Compounds identified in feces of C57BL/6 mouse dams around pregnancy and lactation

Pregnant C57BL/6 mice received two intravenous doses of the beta-lactam antibiotic ampicillin or saline, either just before delivery or a few days after birth. Fecal pellets were collected from the day before treatment through weaning and extracted with aqueous methanol for untargeted LC-MS/MS. Compounds were named by matching fragment spectra to reference libraries, so identifications are putative and the list covers only a small part of what feces contain.

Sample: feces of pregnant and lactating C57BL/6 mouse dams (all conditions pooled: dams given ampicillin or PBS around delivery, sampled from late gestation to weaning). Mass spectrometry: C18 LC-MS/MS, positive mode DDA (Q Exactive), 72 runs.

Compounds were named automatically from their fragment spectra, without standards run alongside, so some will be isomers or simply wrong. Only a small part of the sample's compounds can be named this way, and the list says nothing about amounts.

| name | runs found in |
| --- | --- |
| Tetrahydroharman-3-carboxylic acid | 67/72 |
| N,N'-Diacetylputrescine | 52/72 |
| Cholic acid | 50/72 |
| Valylproline | 50/72 |
| Loliolide | 41/72 |
| Diferuloylputrescine | 40/72 |
| Pantothenic acid | 37/72 |
| Tyrosyl-proline | 35/72 |
| Methionine | 33/72 |
| pyroGlu-Pro | 31/72 |
| gamma-Glutamylmethionine | 28/72 |
| Tyrosine | 28/72 |
| Glycyl-phenylalanine | 20/72 |
| Feruloylputrescine | 19/72 |
| Thr-Phe | 17/72 |
| 12-Ketolithocholic acid | 14/72 |
| Ampicillin | 12/72 |
| Dicoumaroylspermidine | 12/72 |
| Phenylalanine conjugated chenodeoxycholic acid | 11/72 |
| N,N'-Diacetylcadaverine | 10/72 |
| N6-Threonylcarbamoyladenosine | 10/72 |
| Pyroglutamyl-Met | 9/72 |
| N-Acetyldopamine | 8/72 |
| N-Acetyl-3-hydroxytyrosine | 7/72 |
| N-Acetyltryptophan | 7/72 |
| Spermidine | 7/72 |
| Valylphenylalanine | 7/72 |
| N-Acetylputrescine | 6/72 |
| N1-Acetylspermidine | 6/72 |
| Arginine | 5/72 |
| Phenylacetylglycine | 5/72 |
| Diferuloylspermidine | 4/72 |
| Phenylalanylvaline | 4/72 |

Several of the names are plant products such as feruloylputrescine, diferuloylputrescine and loliolide, which most likely come from the standard chow rather than from the mouse or its microbes. Bile acids include cholic acid, the bacterially oxidized 12-ketolithocholic acid and a phenylalanine-conjugated chenodeoxycholic acid, a microbially made amidate, alongside acetylated polyamines and short peptides typical of gut contents. Ampicillin itself is the administered drug and would be expected only in samples from treated dams. The 72 runs are repeated samplings over time from 10 dams, not independent animals.